Title: Proteome of parental human HEK293T cells treated with DMSO (1 to 455 of 10022)

Parental HEK293T human embryonic kidney cells were grown and exposed to the vehicle DMSO, then lysed whole and analysed by label-free data-independent mass spectrometry. These cells are the vehicle-control baseline in a study of KRAS degradation using a bifunctional degrader.

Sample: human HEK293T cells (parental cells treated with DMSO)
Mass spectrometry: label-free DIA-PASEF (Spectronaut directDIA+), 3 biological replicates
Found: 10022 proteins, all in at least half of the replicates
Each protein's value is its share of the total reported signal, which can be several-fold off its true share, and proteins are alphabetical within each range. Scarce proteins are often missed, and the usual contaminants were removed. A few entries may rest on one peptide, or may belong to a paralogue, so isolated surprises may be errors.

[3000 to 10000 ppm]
ACTG1 – Actin, cytoplasmic 2 [P63261]
CKB – Creatine kinase B-type [P12277]
EEF1A1 – Elongation factor 1-alpha 1 [P68104]
EEF1G – Elongation factor 1-gamma [P26641]
EEF2 – Elongation factor 2 [P13639]
EIF4A1 – Eukaryotic initiation factor 4A-I [P60842]
ENO1 – Alpha-enolase [P06733]
GAPDH – Glyceraldehyde-3-phosphate dehydrogenase [P04406]
H1-3 – Histone H1.3 [P16402]
H2AC20/H2AC18 – Histone H2A type 2-C [Q16777]
H3C15 – Histone H3.2 [Q71DI3]
H4C1 – Histone H4 [P62805]
HNRNPA1 – Heterogeneous nuclear ribonucleoprotein A1 [P09651]
HNRNPA2B1 – Heterogeneous nuclear ribonucleoproteins A2/B1 [P22626]
HSP90AB1 – Heat shock protein HSP 90-beta [P08238]
HSPA1A/HSPA1B – Heat shock 70 kDa protein 1A [P0DMV8]
HSPA2 – Heat shock-related 70 kDa protein 2 [P54652]
HSPA8 – Heat shock cognate 71 kDa protein [P11142]
LDHA – L-lactate dehydrogenase A chain [P00338]
LDHB – L-lactate dehydrogenase B chain [P07195]
PKM – Pyruvate kinase PKM [P14618]
PPIA – Peptidyl-prolyl cis-trans isomerase A [P62937]
PRDX1 – Peroxiredoxin-1 [Q06830]
RAN – GTP-binding nuclear protein Ran [P62826]
RPS18 – Small ribosomal subunit protein uS13 [P62269]
TUBA1B – Tubulin alpha-1B chain [P68363]
TUBB – Tubulin beta chain [P07437]
TUBB4B – Tubulin beta-4B chain [P68371]

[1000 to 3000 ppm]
ACLY – ATP-citrate synthase [P53396]
AHCY – Adenosylhomocysteinase [P23526]
ALDOA – Fructose-bisphosphate aldolase A [P04075]
ANXA5 – Annexin A5 [P08758]
ARF3 – ADP-ribosylation factor 3 [P61204]
ARHGDIA – Rho GDP-dissociation inhibitor 1 [P52565]
ATP5F1A – ATP synthase F(1) complex subunit alpha, mitochondrial [P25705]
ATP5F1B – ATP synthase F(1) complex subunit beta, mitochondrial [P06576]
C1QBP – Complement component 1 Q subcomponent-binding protein, mitochondrial [Q07021]
CALR – Calreticulin [P27797]
CANX – Calnexin [P27824]
CCT2 – T-complex protein 1 subunit beta [P78371]
CCT3 – T-complex protein 1 subunit gamma [P49368]
CCT4 – T-complex protein 1 subunit delta [P50991]
CCT5 – T-complex protein 1 subunit epsilon [P48643]
CCT6A – T-complex protein 1 subunit zeta [P40227]
CCT7 – T-complex protein 1 subunit eta [Q99832]
CCT8 – T-complex protein 1 subunit theta [P50990]
CFL1 – Cofilin-1 [P23528]
CLTC – Clathrin heavy chain 1 [Q00610]
CSE1L – Exportin-2 [P55060]
DDX17 – Probable ATP-dependent RNA helicase DDX17 [Q92841]
DDX21 – Nucleolar RNA helicase 2 [Q9NR30]
DDX39B – Spliceosome RNA helicase DDX39B [Q13838]
DDX3X – ATP-dependent RNA helicase DDX3X [O00571]
DDX5 – Probable ATP-dependent RNA helicase DDX5 [P17844]
DHX9 – ATP-dependent RNA helicase A [Q08211]
EEF1D – Elongation factor 1-delta [P29692]
EIF5A – Eukaryotic translation initiation factor 5A-1 [P63241]
ENO2 – Gamma-enolase [P09104]
FASN – Fatty acid synthase [P49327]
FKBP4 – Peptidyl-prolyl cis-trans isomerase FKBP4 [Q02790]
G3BP1 – Ras GTPase-activating protein-binding protein 1 [Q13283]
GLO1 – Lactoylglutathione lyase [Q04760]
GPI – Glucose-6-phosphate isomerase [P06744]
GSTP1 – Glutathione S-transferase P [P09211]
H2BC12/H2BC12L – Histone H2B type 1-K [O60814]
H2BC17 – Histone H2B type 1-O [P23527]
HMGB1 – High mobility group protein B1 [P09429]
HNRNPA3 – Heterogeneous nuclear ribonucleoprotein A3 [P51991]
HNRNPAB – Heterogeneous nuclear ribonucleoprotein A/B [Q99729]
HNRNPC – Heterogeneous nuclear ribonucleoproteins C1/C2 [P07910]
HNRNPD – Heterogeneous nuclear ribonucleoprotein D0 [Q14103]
HNRNPDL – Heterogeneous nuclear ribonucleoprotein D-like [O14979]
HNRNPH1 – Heterogeneous nuclear ribonucleoprotein H [P31943]
HNRNPK – Heterogeneous nuclear ribonucleoprotein K [P61978]
HNRNPL – Heterogeneous nuclear ribonucleoprotein L [P14866]
HNRNPM – Heterogeneous nuclear ribonucleoprotein M [P52272]
HNRNPR – Heterogeneous nuclear ribonucleoprotein R [O43390]
HNRNPU – Heterogeneous nuclear ribonucleoprotein U [Q00839]
HPRT1 – Hypoxanthine-guanine phosphoribosyltransferase [P00492]
HSP90AA1 – Heat shock protein HSP 90-alpha [P07900]
HSP90AB3P – Putative heat shock protein HSP 90-beta-3 [Q58FF7]
HSP90B1 – Endoplasmin [P14625]
HSPA5 – Endoplasmic reticulum chaperone BiP [P11021]
HSPA9 – Stress-70 protein, mitochondrial [P38646]
HSPD1 – 60 kDa heat shock protein, mitochondrial [P10809]
HSPE1 – 10 kDa heat shock protein, mitochondrial [P61604]
ILF3 – Interleukin enhancer-binding factor 3 [Q12906]
KHSRP – Far upstream element-binding protein 2 [Q92945]
MDH1 – Malate dehydrogenase, cytoplasmic [P40925]
MDH2 – Malate dehydrogenase, mitochondrial [P40926]
NACA – Nascent polypeptide-associated complex subunit alpha, muscle-specific form [E9PAV3]
NAP1L1 – Nucleosome assembly protein 1-like 1 [P55209]
NCL – Nucleolin [P19338]
NME2 – Nucleoside diphosphate kinase B [P22392]
NONO – Non-POU domain-containing octamer-binding protein [Q15233]
NPM1 – Nucleophosmin [P06748]
PA2G4 – Proliferation-associated protein 2G4 [Q9UQ80]
PABPC1 – Polyadenylate-binding protein 1 [P11940]
PAICS – Bifunctional phosphoribosylaminoimidazole carboxylase/phosphoribosylaminoimidazole succinocarboxamide synthetase [P22234]
PARK7 – Parkinson disease protein 7 [Q99497]
PARP1 – Poly [ADP-ribose] polymerase 1 [P09874]
PCBP1 – Poly(rC)-binding protein 1 [Q15365]
PCBP2 – Poly(rC)-binding protein 2 [Q15366]
PCNA – Proliferating cell nuclear antigen [P12004]
PDIA3 – Protein disulfide-isomerase A3 [P30101]
PEBP1 – Phosphatidylethanolamine-binding protein 1 [P30086]
PFN1 – Profilin-1 [P07737]
PGAM1 – Phosphoglycerate mutase 1 [P18669]
PGK1 – Phosphoglycerate kinase 1 [P00558]
PHB1 – Prohibitin 1 [P35232]
PHB2 – Prohibitin-2 [Q99623]
PHGDH – D-3-phosphoglycerate dehydrogenase [O43175]
PLS3 – Plastin-3 [P13797]
PPIB – Peptidyl-prolyl cis-trans isomerase B [P23284]
PRDX2 – Peroxiredoxin-2 [P32119]
PRDX6 – Peroxiredoxin-6 [P30041]
RAB1B – Ras-related protein Rab-1B [Q9H0U4]
RACK1 – Small ribosomal subunit protein RACK1 [P63244]
RANBP1 – Ran-specific GTPase-activating protein [P43487]
RBBP7 – Histone-binding protein RBBP7 [Q16576]
RBMX – RNA-binding motif protein, X chromosome [P38159]
RDX – Radixin [P35241]
RPL10 – Large ribosomal subunit protein uL16 [P27635]
RPL10A – Large ribosomal subunit protein uL1 [P62906]
RPL11 – Large ribosomal subunit protein uL5 [P62913]
RPL12 – Large ribosomal subunit protein uL11 [P30050]
RPL13 – Large ribosomal subunit protein eL13 [P26373]
RPL13A – Large ribosomal subunit protein uL13 [P40429]
RPL14 – Large ribosomal subunit protein eL14 [P50914]
RPL15 – Large ribosomal subunit protein eL15 [P61313]
RPL17 – Large ribosomal subunit protein uL22 [P18621]
RPL18 – Large ribosomal subunit protein eL18 [Q07020]
RPL18A – Large ribosomal subunit protein eL20 [Q02543]
RPL19 – Large ribosomal subunit protein eL19 [P84098]
RPL22 – Large ribosomal subunit protein eL22 [P35268]
RPL23A – Large ribosomal subunit protein uL23 [P62750]
RPL24 – Large ribosomal subunit protein eL24 [P83731]
RPL26 – Large ribosomal subunit protein uL24 [P61254]
RPL27 – Large ribosomal subunit protein eL27 [P61353]
RPL27A – Large ribosomal subunit protein uL15 [P46776]
RPL28 – Large ribosomal subunit protein eL28 [P46779]
RPL29 – Large ribosomal subunit protein eL29 [P47914]
RPL3 – Large ribosomal subunit protein uL3 [P39023]
RPL30 – Large ribosomal subunit protein eL30 [P62888]
RPL31 – Large ribosomal subunit protein eL31 [P62899]
RPL32 – Large ribosomal subunit protein eL32 [P62910]
RPL35 – Large ribosomal subunit protein uL29 [P42766]
RPL36 – Large ribosomal subunit protein eL36 [Q9Y3U8]
RPL4 – Large ribosomal subunit protein uL4 [P36578]
RPL6 – Large ribosomal subunit protein eL6 [Q02878]
RPL7 – Large ribosomal subunit protein uL30 [P18124]
RPL7A – Large ribosomal subunit protein eL8 [P62424]
RPL8 – Large ribosomal subunit protein uL2 [P62917]
RPLP0 – Large ribosomal subunit protein uL10 [P05388]
RPS10 – Small ribosomal subunit protein eS10 [P46783]
RPS11 – Small ribosomal subunit protein uS17 [P62280]
RPS12 – Small ribosomal subunit protein eS12 [P25398]
RPS13 – Small ribosomal subunit protein uS15 [P62277]
RPS14 – Small ribosomal subunit protein uS11 [P62263]
RPS15A – Small ribosomal subunit protein uS8 [P62244]
RPS16 – Small ribosomal subunit protein uS9 [P62249]
RPS19 – Small ribosomal subunit protein eS19 [P39019]
RPS2 – Small ribosomal subunit protein uS5 [P15880]
RPS20 – Small ribosomal subunit protein uS10 [P60866]
RPS21 – Small ribosomal subunit protein eS21 [P63220]
RPS25 – Small ribosomal subunit protein eS25 [P62851]
RPS27 – Small ribosomal subunit protein eS27 [P42677]
RPS27A – Ubiquitin-ribosomal protein eS31 fusion protein [P62979]
RPS28 – Small ribosomal subunit protein eS28 [P62857]
RPS3 – Small ribosomal subunit protein uS3 [P23396]
RPS3A – Small ribosomal subunit protein eS1 [P61247]
RPS4X – Small ribosomal subunit protein eS4, X isoform [P62701]
RPS5 – Small ribosomal subunit protein uS7 [P46782]
RPS6 – Small ribosomal subunit protein eS6 [P62753]
RPS8 – Small ribosomal subunit protein eS8 [P62241]
RPS9 – Small ribosomal subunit protein uS4 [P46781]
RPSA – Small ribosomal subunit protein uS2 [P08865]
SERBP1 – SERPINE1 mRNA-binding protein 1 [Q8NC51]
SFPQ – Splicing factor, proline- and glutamine-rich [P23246]
SLC25A3 – Solute carrier family 25 member 3 [Q00325]
SLC25A5 – ADP/ATP translocase 2 [P05141]
SNRPD2 – Small nuclear ribonucleoprotein Sm D2 [P62316]
SRSF1 – Serine/arginine-rich splicing factor 1 [Q07955]
SRSF3 – Serine/arginine-rich splicing factor 3 [P84103]
ST13 – Hsc70-interacting protein [P50502]
STIP1 – Stress-induced-phosphoprotein 1 [P31948]
TAF15 – TATA-binding protein-associated factor 2N [Q92804]
TAGLN2 – Transgelin-2 [P37802]
TCP1 – T-complex protein 1 subunit alpha [P17987]
TKT – Transketolase [P29401]
TPI1 – Triosephosphate isomerase [P60174]
TRAP1 – Heat shock protein 75 kDa, mitochondrial [Q12931]
TRIM28 – Transcription intermediary factor 1-beta [Q13263]
TUBB2A – Tubulin beta-2A chain [Q13885]
TXN – Thioredoxin [P10599]
U2AF2 – Splicing factor U2AF 65 kDa subunit [P26368]
UBA1 – Ubiquitin-like modifier-activating enzyme 1 [P22314]
UCHL1 – Ubiquitin carboxyl-terminal hydrolase isozyme L1 [P09936]
VCP – Transitional endoplasmic reticulum ATPase [P55072]
VDAC1 – Non-selective voltage-gated ion channel VDAC1 [P21796]
VIM – Vimentin [P08670]
XRCC5 – X-ray repair cross-complementing protein 5 [P13010]
XRCC6 – X-ray repair cross-complementing protein 6 [P12956]
YBX1 – Y-box-binding protein 1 [P67809]
YWHAB – 14-3-3 protein beta/alpha [P31946]
YWHAE – 14-3-3 protein epsilon [P62258]
YWHAQ – 14-3-3 protein theta [P27348]
YWHAZ – 14-3-3 protein zeta/delta [P63104]

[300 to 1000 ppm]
ABCF2 – ATP-binding cassette sub-family F member 2 [Q9UG63]
ACP1 – Low molecular weight phosphotyrosine protein phosphatase [P24666]
ACTA2 – Actin, aortic smooth muscle [P62736]
ACTBL2 – Beta-actin-like protein 2 [Q562R1]
ACTN4 – Alpha-actinin-4 [O43707]
AHSA1 – Activator of 90 kDa heat shock protein ATPase homolog 1 [O95433]
AIFM1 – Apoptosis-inducing factor 1, mitochondrial [O95831]
AK2 – Adenylate kinase 2, mitochondrial [P54819]
AKR1B1 – Aldo-keto reductase family 1 member B1 [P15121]
ALDH18A1 – Delta-1-pyrroline-5-carboxylate synthase [P54886]
ANP32A – Acidic leucine-rich nuclear phosphoprotein 32 family member A [P39687]
ANP32B – Acidic leucine-rich nuclear phosphoprotein 32 family member B [Q92688]
APEX1 – DNA repair nuclease/redox regulator APEX1 [P27695]
API5 – Apoptosis inhibitor 5 [Q9BZZ5]
APRT – Adenine phosphoribosyltransferase [P07741]
ARF4 – ADP-ribosylation factor 4 [P18085]
ATIC – Bifunctional purine biosynthesis protein ATIC [P31939]
ATP1A1 – Sodium/potassium-transporting ATPase subunit alpha-1 [P05023]
ATP1A3 – Sodium/potassium-transporting ATPase subunit alpha-3 [P13637]
ATP5PO – ATP synthase peripheral stalk subunit OSCP, mitochondrial [P48047]
BCAP31 – B-cell receptor-associated protein 31 [P51572]
BCLAF1 – Bcl-2-associated transcription factor 1 [Q9NYF8]
BSG – Basigin [P35613]
BUB3 – Mitotic checkpoint protein BUB3 [O43684]
CA2 – Carbonic anhydrase 2 [P00918]
CACYBP – Calcyclin-binding protein [Q9HB71]
CALM1/CALM2/CALM3 – Calmodulin-1 [P0DP23]
CAND1 – Cullin-associated NEDD8-dissociated protein 1 [Q86VP6]
CAP1 – Adenylyl cyclase-associated protein 1 [Q01518]
CAPRIN1 – Caprin-1 [Q14444]
CAPZA1 – F-actin-capping protein subunit alpha-1 [P52907]
CAPZB – F-actin-capping protein subunit beta [P47756]
CBX3 – Chromobox protein homolog 3 [Q13185]
CDC37 – Hsp90 co-chaperone Cdc37 [Q16543]
CHORDC1 – Cysteine and histidine-rich domain-containing protein 1 [Q9UHD1]
CLIC1 – Chloride intracellular channel protein 1 [O00299]
COPA – Coatomer subunit alpha [P53621]
COX4I1 – Cytochrome c oxidase subunit 4 isoform 1, mitochondrial [P13073]
CS – Citrate synthase, mitochondrial [O75390]
CSDE1 – Cold shock domain-containing protein E1 [O75534]
CSTB – Cystatin-B [P04080]
CTSD – Cathepsin D [P07339]
CYCS – Cytochrome c [P99999]
DARS1 – Aspartate--tRNA ligase, cytoplasmic [P14868]
DDB1 – DNA damage-binding protein 1 [Q16531]
DDOST – Dolichyl-diphosphooligosaccharide--protein glycosyltransferase 48 kDa subunit [P39656]
DDT – D-dopachrome decarboxylase [P30046]
DDX6 – Probable ATP-dependent RNA helicase DDX6 [P26196]
DEK – Protein DEK [P35659]
DNAJA1 – DnaJ homolog subfamily A member 1 [P31689]
EEF1B2 – Elongation factor 1-beta [P24534]
EFTUD2 – 116 kDa U5 small nuclear ribonucleoprotein component [Q15029]
EIF1AX – Eukaryotic translation initiation factor 1A, X-chromosomal [P47813]
EIF2S1 – Eukaryotic translation initiation factor 2 subunit 1 [P05198]
EIF2S3 – Eukaryotic translation initiation factor 2 subunit 3 [P41091]
EIF3A – Eukaryotic translation initiation factor 3 subunit A [Q14152]
EIF3B – Eukaryotic translation initiation factor 3 subunit B [P55884]
EIF3C – Eukaryotic translation initiation factor 3 subunit C [Q99613]
EIF3E – Eukaryotic translation initiation factor 3 subunit E [P60228]
EIF3F – Eukaryotic translation initiation factor 3 subunit F [O00303]
EIF3I – Eukaryotic translation initiation factor 3 subunit I [Q13347]
EIF4G1 – Eukaryotic translation initiation factor 4 gamma 1 [Q04637]
EIF4H – Eukaryotic translation initiation factor 4H [Q15056]
ELAVL1 – ELAV-like protein 1 [Q15717]
ENSEMBL:ENSBTAP00000024146 – taurus) similar to alpha-2-macroglobulin isoform 1
EPRS1 – Bifunctional glutamate/proline--tRNA ligase [P07814]
ERP29 – Endoplasmic reticulum resident protein 29 [P30040]
ETF1 – Eukaryotic peptide chain release factor subunit 1 [P62495]
ETFB – Electron transfer flavoprotein subunit beta [P38117]
EWSR1 – RNA-binding protein EWS [Q01844]
FAU – Ubiquitin-like FUBI-ribosomal protein eS30 fusion protein [P62861]
FDPS – Farnesyl pyrophosphate synthase [P14324]
FEN1 – Flap endonuclease 1 [P39748]
FKBP1A – Peptidyl-prolyl cis-trans isomerase FKBP1A [P62942]
FKBP3 – Peptidyl-prolyl cis-trans isomerase FKBP3 [Q00688]
FLNA – Filamin-A [P21333]
FUBP1 – Far upstream element-binding protein 1 [Q96AE4]
FUS – RNA-binding protein FUS [P35637]
GANAB – Neutral alpha-glucosidase AB [Q14697]
GART – Trifunctional purine biosynthetic protein adenosine-3 [P22102]
GDI2 – Rab GDP dissociation inhibitor beta [P50395]
GLRX3 – Glutaredoxin-3 [O76003]
GMPS – GMP synthase [glutamine-hydrolyzing] [P49915]
GOT2 – Aspartate aminotransferase, mitochondrial [P00505]
GSPT1 – Eukaryotic peptide chain release factor GTP-binding subunit ERF3A [P15170]
GSTO1 – Glutathione S-transferase omega-1 [P78417]
H1-2 – Histone H1.2 [P16403]
H1-4 – Histone H1.4 [P10412]
H2AZ1/H2AZ2 – Histone H2A.Z [P0C0S5]
HDAC1 – Histone deacetylase 1 [Q13547]
HK2 – Hexokinase-2 [P52789]
HMGB2 – High mobility group protein B2 [P26583]
HMGB3 – High mobility group protein B3 [O15347]
HNRNPA0 – Heterogeneous nuclear ribonucleoprotein A0 [Q13151]
HNRNPF – Heterogeneous nuclear ribonucleoprotein F [P52597]
HNRNPH3 – Heterogeneous nuclear ribonucleoprotein H3 [P31942]
HSP90AA2P – Heat shock protein HSP 90-alpha A2 [Q14568]
HSP90AB2P – Putative heat shock protein HSP 90-beta 2 [Q58FF8]
HSPA4 – Heat shock 70 kDa protein 4 [P34932]
HSPH1 – Heat shock protein 105 kDa [Q92598]
IARS1 – Isoleucine--tRNA ligase, cytoplasmic [P41252]
IGF2BP1 – Insulin-like growth factor 2 mRNA-binding protein 1 [Q9NZI8]
ILF2 – Interleukin enhancer-binding factor 2 [Q12905]
IMPDH2 – Inosine-5'-monophosphate dehydrogenase 2 [P12268]
KARS1 – Lysine--tRNA ligase [Q15046]
KATNAL2 – Katanin p60 ATPase-containing subunit A-like 2 [Q8IYT4]
KCTD12 – BTB/POZ domain-containing protein KCTD12 [Q96CX2]
KHDRBS1 – KH domain-containing, RNA-binding, signal transduction-associated protein 1 [Q07666]
KPNA2 – Importin subunit alpha-1 [P52292]
KPNB1 – Importin subunit beta-1 [Q14974]
LARS1 – Leucine--tRNA ligase, cytoplasmic [Q9P2J5]
LRPPRC – Leucine-rich PPR motif-containing protein, mitochondrial [P42704]
LRRC59 – Leucine-rich repeat-containing protein 59 [Q96AG4]
LTA4H – Leukotriene A-4 hydrolase [P09960]
LUC7L2 – Putative RNA-binding protein Luc7-like 2 [Q9Y383]
MACROH2A1 – Core histone macro-H2A.1 [O75367]
MARCKS – Myristoylated alanine-rich C-kinase substrate [P29966]
MAT2A – S-adenosylmethionine synthase isoform type-2 [P31153]
MATR3 – Matrin-3 [P43243]
MCM2 – DNA replication licensing factor MCM2 [P49736]
MCM3 – DNA replication licensing factor MCM3 [P25205]
MCM4 – DNA replication licensing factor MCM4 [P33991]
MCM5 – DNA replication licensing factor MCM5 [P33992]
MCM7 – DNA replication licensing factor MCM7 [P33993]
MIF – Macrophage migration inhibitory factor [P14174]
MTHFD1 – C-1-tetrahydrofolate synthase, cytoplasmic [P11586]
MYH10 – Myosin-10 [P35580]
MYH9 – Myosin-9 [P35579]
MYL12B/MYL12A – Myosin regulatory light chain 12B [O14950]
NAP1L4 – Nucleosome assembly protein 1-like 4 [Q99733]
NASP – Nuclear autoantigenic sperm protein [P49321]
NME1 – Nucleoside diphosphate kinase A [P15531]
NUDC – Nuclear migration protein nudC [Q9Y266]
OAT – Ornithine aminotransferase, mitochondrial [P04181]
OLA1 – Obg-like ATPase 1 [Q9NTK5]
P4HB – Protein disulfide-isomerase [P07237]
PABPC4 – Polyadenylate-binding protein 4 [Q13310]
PDHA1 – Pyruvate dehydrogenase E1 component subunit alpha, somatic form, mitochondrial [P08559]
PDIA4 – Protein disulfide-isomerase A4 [P13667]
PDIA6 – Protein disulfide-isomerase A6 [Q15084]
PDLIM1 – PDZ and LIM domain protein 1 [O00151]
PFAS – Phosphoribosylformylglycinamidine synthase [O15067]
PGD – 6-phosphogluconate dehydrogenase, decarboxylating [P52209]
PGRMC1 – Membrane-associated progesterone receptor component 1 [O00264]
PNP – Purine nucleoside phosphorylase [P00491]
PPA1 – Inorganic pyrophosphatase [Q15181]
PPA2 – Inorganic pyrophosphatase 2, mitochondrial [Q9H2U2]
PPP2CB – Serine/threonine-protein phosphatase 2A catalytic subunit beta isoform [P62714]
PPP2R1A – Serine/threonine-protein phosphatase 2A 65 kDa regulatory subunit A alpha isoform [P30153]
PRDX3 – Thioredoxin-dependent peroxide reductase, mitochondrial [P30048]
PRDX4 – Peroxiredoxin-4 [Q13162]
PRDX5 – Peroxiredoxin-5, mitochondrial [P30044]
PRKCSH – Glucosidase 2 subunit beta [P14314]
PRKDC – DNA-dependent protein kinase catalytic subunit [P78527]
PRMT1 – Protein arginine N-methyltransferase 1 [Q99873]
PRPF19 – Pre-mRNA-processing factor 19 [Q9UMS4]
PRPS1 – Ribose-phosphate pyrophosphokinase 1 [P60891]
PSAT1 – Phosphoserine aminotransferase [Q9Y617]
PSMA1 – Proteasome subunit alpha type-1 [P25786]
PSMA3 – Proteasome subunit alpha type-3 [P25788]
PSMA4 – Proteasome subunit alpha type-4 [P25789]
PSMA5 – Proteasome subunit alpha type-5 [P28066]
PSMA6 – Proteasome subunit alpha type-6 [P60900]
PSMA7 – Proteasome subunit alpha type-7 [O14818]
PSMB4 – Proteasome subunit beta type-4 [P28070]
PSMB6 – Proteasome subunit beta type-6 [P28072]
PSMC2 – 26S proteasome regulatory subunit 7 [P35998]
PSMC3 – 26S proteasome regulatory subunit 6A [P17980]
PSMC5 – 26S proteasome regulatory subunit 8 [P62195]
PSMD3 – 26S proteasome non-ATPase regulatory subunit 3 [O43242]
PSME3 – Proteasome activator complex subunit 3 [P61289]
PTBP1 – Polypyrimidine tract-binding protein 1 [P26599]
PTGES3 – Prostaglandin E synthase 3 [Q15185]
PTMA – Prothymosin alpha [P06454]
RAB5C – Ras-related protein Rab-5C [P51148]
RAB7A – Ras-related protein Rab-7a [P51149]
RANGAP1 – Ran GTPase-activating protein 1 [P46060]
RARS1 – Arginine--tRNA ligase, cytoplasmic [P54136]
RBBP4 – Histone-binding protein RBBP4 [Q09028]
RBM14 – RNA-binding protein 14 [Q96PK6]
RBM3 – RNA-binding protein 3 [P98179]
RCC1 – Regulator of chromosome condensation [P18754]
RCC2 – Protein RCC2 [Q9P258]
RHOA – Transforming protein RhoA [P61586]
RPL21 – Large ribosomal subunit protein eL21 [P46778]
RPL23 – Large ribosomal subunit protein uL14 [P62829]
RPL34 – Large ribosomal subunit protein eL34 [P49207]
RPL36A – Large ribosomal subunit protein eL42 [P83881]
RPL37A – Large ribosomal subunit protein eL43 [P61513]
RPL5 – Large ribosomal subunit protein uL18 [P46777]
RPL9 – Large ribosomal subunit protein uL6 [P32969]
RPLP2 – Large ribosomal subunit protein P2 [P05387]
RPN1 – Dolichyl-diphosphooligosaccharide--protein glycosyltransferase subunit 1 [P04843]
RPS17 – Small ribosomal subunit protein eS17 [P08708]
RPS23 – Small ribosomal subunit protein uS12 [P62266]
RPS24 – Small ribosomal subunit protein eS24 [P62847]
RPS29 – Small ribosomal subunit protein uS14 [P62273]
RPS7 – Small ribosomal subunit protein eS7 [P62081]
RTCB – RNA-splicing ligase RtcB homolog [Q9Y3I0]
RUVBL1 – RuvB-like 1 [Q9Y265]
RUVBL2 – RuvB-like 2 [Q9Y230]
SAR1A – Small COPII coat GTPase SAR1A [Q9NR31]
SARNP – SAP domain-containing ribonucleoprotein [P82979]
SET – Protein SET [Q01105]
SF3B1 – Splicing factor 3B subunit 1 [O75533]
SF3B2 – Splicing factor 3B subunit 2 [Q13435]
SF3B3 – Splicing factor 3B subunit 3 [Q15393]
SFXN1 – Sideroflexin-1 [Q9H9B4]
SHMT2 – Serine hydroxymethyltransferase, mitochondrial [P34897]
SND1 – Staphylococcal nuclease domain-containing protein 1 [Q7KZF4]
SNRNP70 – U1 small nuclear ribonucleoprotein 70 kDa [P08621]
SNRPA1 – U2 small nuclear ribonucleoprotein A' [P09661]
SNRPB – Small nuclear ribonucleoprotein-associated proteins B and B' [P14678]
SNRPD1 – Small nuclear ribonucleoprotein Sm D1 [P62314]
SNRPD3 – Small nuclear ribonucleoprotein Sm D3 [P62318]
SNRPE – Small nuclear ribonucleoprotein E [P62304]
SNRPGP15/SNRPG – Putative small nuclear ribonucleoprotein G-like protein 15 [A8MWD9]
SOD1 – Superoxide dismutase [Cu-Zn] [P00441]
SRM – Spermidine synthase [P19623]
SRSF2 – Serine/arginine-rich splicing factor 2 [Q01130]
SRSF6 – Serine/arginine-rich splicing factor 6 [Q13247]
SRSF7 – Serine/arginine-rich splicing factor 7 [Q16629]
SSB – Lupus La protein [P05455]
SSBP1 – Single-stranded DNA-binding protein, mitochondrial [Q04837]
SSRP1 – FACT complex subunit SSRP1 [Q08945]
STRAP – Serine-threonine kinase receptor-associated protein [Q9Y3F4]
SUB1 – Activated RNA polymerase II transcriptional coactivator p15 [P53999]
SUMO2 – Small ubiquitin-related modifier 2 [P61956]
SYNCRIP – Heterogeneous nuclear ribonucleoprotein Q [O60506]
TALDO1 – Transaldolase [P37837]
TARS1 – Threonine--tRNA ligase 1, cytoplasmic [P26639]
TMPO – Lamina-associated polypeptide 2, isoform alpha [P42166]
TPM4 – Tropomyosin alpha-4 chain [P67936]
TUBA1C – Tubulin alpha-1C chain [Q9BQE3]
TUFM – Elongation factor Tu, mitochondrial [P49411]
TXNDC17 – Thioredoxin domain-containing protein 17 [Q9BRA2]
UBE2M – NEDD8-conjugating enzyme Ubc12 [P61081]
UBE2N – Ubiquitin-conjugating enzyme E2 N [P61088]
UBE2V1 – Ubiquitin-conjugating enzyme E2 variant 1 [Q13404]
UQCRC1 – Cytochrome b-c1 complex subunit 1, mitochondrial [P31930]
VDAC2 – Non-selective voltage-gated ion channel VDAC2 [P45880]
VDAC3 – Non-selective voltage-gated ion channel VDAC3 [Q9Y277]
WDR77 – Methylosome protein WDR77 [Q9BQA1]
YARS1 – Tyrosine--tRNA ligase, cytoplasmic [P54577]
YBX3 – Y-box-binding protein 3 [P16989]
YWHAG – 14-3-3 protein gamma [P61981]
YWHAH – 14-3-3 protein eta [Q04917]

The most abundant proteins are the usual mainstays of proliferating cells: histones, cytosolic and mitochondrial chaperones, actin and tubulin, translation elongation factors, ribosomal proteins, glycolytic enzymes and hnRNPs. Creatine kinase B is prominent, as is common in HEK293-derived cells.